## Macaca fascicularis PSMB5 – Proteasome subunit beta [G7P9U7]

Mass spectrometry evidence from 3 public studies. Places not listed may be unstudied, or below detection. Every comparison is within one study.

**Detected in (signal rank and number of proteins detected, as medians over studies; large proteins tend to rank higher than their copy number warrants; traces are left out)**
  sperm; #260 of 1500 (1 study)
  cerebral cortex; #700 of 5300 (1 study)
  spinal cord; #990 of 5200 (1 study)

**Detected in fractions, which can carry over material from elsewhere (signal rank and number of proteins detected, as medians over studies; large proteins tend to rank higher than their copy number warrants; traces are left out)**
  cerebral cortex, synaptosomes; #1900 of 7900 (1 study)